== 3-Hydroxybenzaldehyde ==

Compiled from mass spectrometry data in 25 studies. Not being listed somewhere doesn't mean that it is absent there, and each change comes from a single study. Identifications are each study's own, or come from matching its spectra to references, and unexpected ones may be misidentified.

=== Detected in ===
- blood serum (Homo sapiens)	3 studies
- blood plasma (Homo sapiens)	3 studies
- urine (Homo sapiens)	3 studies
- eggs (Aedes albopictus)	1 study
- brain (Danio rerio)	1 study
- eye (Danio rerio)	1 study
- fin (Danio rerio)	1 study
- heart (Danio rerio)	1 study
- intestine (Danio rerio)	1 study
- liver (Danio rerio)	1 study
- muscle (Danio rerio)	1 study
- blood serum (Danio rerio)	1 study
- fruit (Eriobotrya japonica)	1 study
- pancreas (Homo sapiens)	1 study
- melanoma cells (Homo sapiens)	1 study
- pancreatic cyst fluid (Homo sapiens)	1 study
- amniotic fluid (Homo sapiens)	1 study
- feces (Homo sapiens)	1 study
- cerebellum (Homo sapiens)	1 study
- blood plasma (Mus musculus)	1 study
- placenta (Mus musculus)	1 study
- kidney cortex (Mus musculus)	1 study
- liver (Mus musculus)	1 study
- amniotic fluid (Rattus norvegicus)	1 study

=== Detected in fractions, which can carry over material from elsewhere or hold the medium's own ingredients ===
- BeWo cells, culture medium (Homo sapiens)	1 study

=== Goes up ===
- 120 min after oral glucose load vs fasting, in PCOS, in EDTA blood samples from adolescents: 13x (n=13)
- Snell dwarf vs normal, in plasma of fasted young adult female mice of the Snell line: 2.6x (n=8)
- GHR knockout vs wild type, in plasma of fasted young adult male mice of the global GHR knockout line: 2x (n=6)
- last week before death vs more than 12 weeks before death, in urine of patients with lung cancer: 2.1x (n=26)

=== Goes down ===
- 270 min into clamp vs baseline, in PCOS, in EDTA blood samples from adolescents: 1.6x (n=18)